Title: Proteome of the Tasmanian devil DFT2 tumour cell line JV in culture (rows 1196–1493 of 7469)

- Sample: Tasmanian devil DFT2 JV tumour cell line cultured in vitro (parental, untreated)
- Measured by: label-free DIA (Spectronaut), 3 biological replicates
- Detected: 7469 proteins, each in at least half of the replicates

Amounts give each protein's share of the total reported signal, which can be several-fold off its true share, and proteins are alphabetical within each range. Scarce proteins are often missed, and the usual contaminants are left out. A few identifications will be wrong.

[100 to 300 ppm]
Symbol	Name
A0A7N4PU66	LSM12 anticodon-binding domain-containing protein
AHCYL2	Adenosylhomocysteinase like 2
ALG12	Mannosyltransferase
ARHGEF1	Rho guanine nucleotide exchange factor 1
ARHGEF6	Rac/Cdc42 guanine nucleotide exchange factor 6
CAPN1	Calpain 1
CCAR2	Cell cycle and apoptosis regulator 2
CHORDC1	Cysteine and histidine-rich domain-containing protein 1
CIAPIN1	Anamorsin
CLIP2	CAP-Gly domain containing linker protein 2
COL4A1	Collagen type IV alpha 1 chain
COPG2	Coatomer subunit gamma
CUTA	CutA divalent cation tolerance homolog
DCTN4	Dynactin subunit 4
DDX21	RNA helicase
DECR2	Peroxisomal 2,4-dienoyl-CoA reductase [(3E)-enoyl-CoA-producing]
DNM3	dynamin GTPase
ECHS1	Enoyl-CoA hydratase, short chain 1
EHD3	EH domain containing 3
EIF3H	Eukaryotic translation initiation factor 3 subunit H
EIF3J	Eukaryotic translation initiation factor 3 subunit J
ERLIN2	Erlin
GAMT	guanidinoacetate N-methyltransferase
GNS	N-acetylglucosamine-6-sulfatase
GUSB	Beta-glucuronidase
HSPA12A	Heat shock protein family A (Hsp70) member 12A
HSPBP1	Nucleotide exchange factor Fes1 domain-containing protein
LOC100919695	EF-hand domain-containing protein
MARCKSL1	MARCKS like 1
MMP2	Matrix metallopeptidase 2
MRPS30	Mitochondrial ribosomal protein S30
MRTO4	Ribosome assembly factor mrt4
MSH2	DNA mismatch repair protein
NCLN	BOS complex subunit NCLN
NID1	Nidogen 1
NIT2	Nitrilase family member 2
NME3	Nucleoside diphosphate kinase
NOC2L	Nucleolar complex protein 2 homolog
NOP56	Nop domain-containing protein
PCYOX1	Prenylcysteine oxidase 1
PELP1	Modulator of non-genomic activity of estrogen receptor
PMPCA	Uncharacterized protein
POLR2E	DNA-directed RNA polymerase II subunit E
PTBP3	Polypyrimidine tract binding protein 3
PTPA	Serine/threonine-protein phosphatase 2A activator
QDPR	Quinoid dihydropteridine reductase
RANGAP1	Ran GTPase activating protein 1
RBP1	Retinol binding protein 1
RDH11	Retinol dehydrogenase 11
RELA	RELA proto-oncogene, NF-kB subunit
RPF1	Ribosome production factor 1 homolog
SEC13	SEC13 homolog, nuclear pore and COPII coat complex component
SMC1A	Structural maintenance of chromosomes protein
SRP14	Signal recognition particle 14 kDa protein
SRRT	Arsenite-resistance protein 2
TM9SF2	Transmembrane 9 superfamily member
TMX3	Thioredoxin related transmembrane protein 3
TUBG1	Tubulin gamma chain
UBR4	Ubiquitin protein ligase E3 component n-recognin 4
UFM1	Ubiquitin-fold modifier 1
UQCR10	Complex III subunit 9

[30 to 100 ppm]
Gene	Name
A0A7N4P7F2	UBC core domain-containing protein
A0A7N4PPC7	Clathrin adaptor alpha-adaptin appendage C-terminal subdomain domain-containing protein
A0A7N4V822	CENP-V/GFA domain-containing protein
AAK1	AP2 associated kinase 1
ABCD3	ATP binding cassette subfamily D member 3
ACIN1	Apoptotic chromatin condensation inducer 1
ACO1	Aconitase 1
ACOT9	Acyl-CoA thioesterase 9
ADPGK	ADP dependent glucokinase
ADSL	Adenylosuccinate lyase
AGPS	Alkylglycerone-phosphate synthase
AIMP2	Aminoacyl tRNA synthase complex-interacting multifunctional protein 2
AKAP6	A-kinase anchoring protein 6
ANKFY1	Ankyrin repeat and FYVE domain containing 1
ANP32E	Acidic leucine-rich nuclear phosphoprotein 32 family member
APOOL	MICOS complex subunit
ARHGEF2	Rho guanine nucleotide exchange factor 2
ARPC5L	Actin-related protein 2/3 complex subunit 5
ATP5ME	ATP synthase subunit e, mitochondrial
ATXN2L	Ataxin 2 like
AURKA	Aurora kinase
B4GAT1	Beta-1,4-glucuronyltransferase 1
BCAT1	Branched-chain-amino-acid aminotransferase
BLVRB	Biliverdin reductase B
BOP1	Ribosome biogenesis protein BOP1
BUD31	Protein BUD31 homolog
BZW2	Basic leucine zipper and W2 domains 2
CADM1	Cell adhesion molecule 1
CARHSP1	Calcium regulated heat stable protein 1
CDC5L	Cell division cycle 5 like
CELF2	CUGBP Elav-like family member 2
CEP350	Centrosomal protein 350
CHMP3	Charged multivesicular body protein 3
CLASP1	Cytoplasmic linker associated protein 1
CLGN	Calmegin
CLINT1	Clathrin interactor 1
CMTM5	MARVEL domain-containing protein
COL6A1	Collagen type VI alpha 1 chain
COPS2	COP9 signalosome subunit 2
COX7A2	Cytochrome c oxidase subunit 7A2
CPD	Carboxypeptidase D
CPOX	coproporphyrinogen oxidase
CPSF6	Cleavage and polyadenylation specificity factor subunit 6
CRKL	CRK like proto-oncogene, adaptor protein
CSK	Tyrosine-protein kinase
CTH	Cystathionine gamma-lyase
CUTC	Copper homeostasis protein cutC homolog
DBNL	Drebrin like
DCTPP1	dCTP pyrophosphatase 1
DDX18	ATP-dependent RNA helicase
DDX23	RNA helicase
DDX27	RNA helicase
DDX42	RNA helicase
DHCR7	7-dehydrocholesterol reductase
DHRS1	Dehydrogenase/reductase 1
DHX16	RNA helicase
DIPK2A	Divergent protein kinase domain 2A
DNAJC13	DnaJ heat shock protein family (Hsp40) member C13
DNAJC3	DnaJ heat shock protein family (Hsp40) member C3
DYNLL1	Dynein light chain
EEF1E1	Eukaryotic translation elongation factor 1 epsilon 1
EIF2B5	eIF-2B GDP-GTP exchange factor subunit epsilon
EIF3I	Eukaryotic translation initiation factor 3 subunit I
EIF4G3	Eukaryotic translation initiation factor 4 gamma 3
EPN2	Epsin 2
ETFDH	Electron transfer flavoprotein-ubiquinone oxidoreductase
FADS2	Fatty acid desaturase 2
FAF2	Fas associated factor family member 2
FAM98A	Family with sequence similarity 98 member A
FAM98B	Family with sequence similarity 98 member B
FAR1	Fatty acyl-CoA reductase
FECH	Ferrochelatase
FH	Fumarate hydratase, mitochondrial
FLII	FLII actin remodeling protein
FNTA	Farnesyltransferase, CAAX box, alpha
FSCN1	Fascin
FXR2	FMR1 autosomal homolog 2
G3WSQ4	Uncharacterized protein
GALNS	N-acetylgalactosamine-6-sulfatase
GAPVD1	GTPase activating protein and VPS9 domains 1
GGA3	Golgi associated, gamma adaptin ear containing, ARF binding protein 3
GLIPR2	SCP domain-containing protein
GNAI3	G protein subunit alpha i3
GNB4	G protein subunit beta 4
GRB2	Growth factor receptor bound protein 2
GSK3B	[tau protein] kinase
GTF2I	General transcription factor IIi
HCFC1	Fibronectin type-III domain-containing protein
INPP5K	phosphoinositide 5-phosphatase
IPO4	Importin 4
IPO9	Importin 9
ITGA5	Integrin subunit alpha 5
KLC2	Kinesin light chain
KLC4	Kinesin light chain
KLHDC3	Kelch domain containing 3
KRT8	Keratin 8
LAMTOR2	Late endosomal/lysosomal adaptor, MAPK and MTOR activator 2
LGALSL	Galectin
LOC100919759	Alpha-L-fucosidase
LOC100922757	Centromere protein U
LOC100923659	Transmembrane protein 14C
LOC100927108	NADP-dependent oxidoreductase domain-containing protein
LOC100928142	LUC7 like 2, pre-mRNA splicing factor
LOC100934242	Ribosomal L1 domain containing 1
LOC100934670	Gasdermin-A
LOC116423781	C2H2 AKAP95-type domain-containing protein
LRCH1	Leucine rich repeats and calponin homology domain containing 1
LYPLA1	palmitoyl-protein hydrolase
LZIC	Leucine zipper and CTNNBIP1 domain containing
M6PR	Mannose-6-phosphate receptor, cation dependent
MACF1	Microtubule actin crosslinking factor 1
MAGT1	Magnesium transporter 1
MAN2A1	Alpha-mannosidase
MAN2B1	Alpha-mannosidase
MAP2K1	Mitogen-activated protein kinase kinase 1
MAP2K4	Mitogen-activated protein kinase kinase 4
MAP4K4	Mitogen-activated protein kinase kinase kinase kinase 4
MARVELD1	MARVEL domain containing 1
ME2	Malic enzyme 2
MFGE8	Milk fat globule-EGF factor 8 protein
MIEN1	Migration and invasion enhancer 1
MLEC	Malectin
MME	Membrane metalloendopeptidase
MSH3	MutS homolog 3
MVD	Diphosphomevalonate decarboxylase
MYO1C	Myosin IC
NAA15	N-alpha-acetyltransferase 15, NatA auxiliary subunit
NCKAP1	NCK associated protein 1
NDUFA8	NADH dehydrogenase [ubiquinone] 1 alpha subcomplex subunit 8
NDUFB9	NADH dehydrogenase [ubiquinone] 1 beta subcomplex subunit 9
NDUFS4	NADH dehydrogenase [ubiquinone] iron-sulfur protein 4, mitochondrial
NDUFS7	NADH dehydrogenase [ubiquinone] iron-sulfur protein 7, mitochondrial
NEK9	NIMA related kinase 9
NFIA	Nuclear factor 1
NUMA1	Nuclear mitotic apparatus protein 1
NUP155	Nucleoporin 155
NUP93	Nuclear pore complex protein Nup93
OGDHL	oxoglutarate dehydrogenase (succinyl-transferring)
P2RX7	P2X purinoceptor
P3H1	procollagen-proline 3-dioxygenase
PABPC4	Polyadenylate-binding protein
PDCD11	Programmed cell death 11
PEF1	EF-hand domain-containing protein
PGM3	Phosphoacetylglucosamine mutase
PLIN3	Perilipin
POLR2B	DNA-directed RNA polymerase subunit beta
POLR2C	RNA polymerase II subunit C
PPM1G	Protein phosphatase, Mg2+/Mn2+ dependent 1G
PPP1R12A	Protein phosphatase 1 regulatory subunit
PQBP1	WW domain-containing protein
PRELP	Proline and arginine rich end leucine rich repeat protein
PRPF40A	Pre-mRNA processing factor 40 homolog A
PRPF6	Pre-mRNA-processing factor 6
PSMB4	Proteasome subunit beta
PSMB7	Proteasome subunit beta
PSMF1	Proteasome inhibitor PI31 subunit
PSPH	phosphoserine phosphatase
PTK2	non-specific protein-tyrosine kinase
PTPRA	Receptor-type tyrosine-protein phosphatase alpha
PTRH2	aminoacyl-tRNA hydrolase
PURA	Purine rich element binding protein A
QARS1	glutamine--tRNA ligase
RAB1B	RAB1B, member RAS oncogene family
RAB21	Ras-related protein Rab-21
RALB	RAS like proto-oncogene B
RAP1A	small monomeric GTPase
RCC1	Regulator of chromosome condensation 1
RETSAT	Amine oxidase domain-containing protein
REXO2	RNA exonuclease 2
RHOT1	Mitochondrial Rho GTPase
RNF185	E3 ubiquitin-protein ligase RNF
ROMO1	Reactive oxygen species modulator 1
RPA3	Replication protein A3
RPS4X	40S ribosomal protein S4
RRP12	Ribosomal RNA processing 12 homolog
SCPEP1	Carboxypeptidase
SCRN1	Secernin 1
SEC11C	Signal peptidase complex catalytic subunit SEC11
SEC23IP	SEC23 interacting protein
SELENOF	Selenoprotein F
SEMA3B	Semaphorin 3B
SEPHS1	selenide, water dikinase
SLC12A4	Solute carrier family 12 member 4
SLC25A12	Solute carrier family 25 member 12
SLC25A20	Solute carrier family 25 member 20
SLC27A4	Solute carrier family 27 member 4
SLIRP	SRA stem-loop interacting RNA binding protein
SNRNP40	Small nuclear ribonucleoprotein U5 subunit 40
SNW1	SNW domain-containing protein 1
SNX5	Sorting nexin
SNX6	Sorting nexin
SNX9	Sorting nexin
SOAT1	O-acyltransferase
SOD2	Superoxide dismutase
SRC	Tyrosine-protein kinase
SRP54	Signal recognition particle 54 kDa protein
SRP68	Signal recognition particle subunit SRP68
SRP72	Signal recognition particle subunit SRP72
SRPRB	Signal recognition particle receptor subunit beta
STAU1	Staufen double-stranded RNA binding protein 1
STX7	Syntaxin 7
SUCLA2	Succinate--CoA ligase
SUGCT	Succinyl-CoA:glutarate-CoA transferase
SUN1	Sad1 and UNC84 domain containing 1
SUPT5H	Transcription elongation factor SPT5
THUMPD1	THUMP domain containing 1
TIA1	TIA1 cytotoxic granule associated RNA binding protein
TINAGL1	Peptidase C1A papain C-terminal domain-containing protein
TM4SF1	Transmembrane 4 L six family member 1
TMED2	Transmembrane p24 trafficking protein 2
TMED9	GOLD domain-containing protein
TMEM109	Transmembrane protein 109
TMEM33	Transmembrane protein 33
TMX4	Thioredoxin domain-containing protein
TNIK	TRAF2 and NCK interacting kinase
TNKS1BP1	Tankyrase 1-binding protein C-terminal domain-containing protein
TRA2A	Transformer 2 alpha homolog
TREX2	exodeoxyribonuclease III
TRIM2	RING-type E3 ubiquitin transferase
TRMT112	Multifunctional methyltransferase subunit TRM112-like protein
TSFM	Elongation factor Ts, mitochondrial
TSPO	Translocator protein
TUSC3	Tumor suppressor candidate 3
TUT4	RNA uridylyltransferase
UBA5	Ubiquitin-like modifier-activating enzyme 5
UBE2E2	Ubiquitin conjugating enzyme E2 E2
UBQLN1	Ubiquilin 1
UQCRQ	Cytochrome b-c1 complex subunit 8
USP7	Ubiquitin carboxyl-terminal hydrolase 7
USP9X	ubiquitinyl hydrolase 1
VAMP3	V-SNARE coiled-coil homology domain-containing protein
VPS25	Vacuolar protein-sorting-associated protein 25
VPS45	Vacuolar protein sorting 45 homolog
VRK1	VRK serine/threonine kinase 1
WASF2	Wiskott-Aldrich syndrome protein family member
YME1L1	AAA+ ATPase domain-containing protein
ZC3H15	Zinc finger CCCH domain-containing protein 15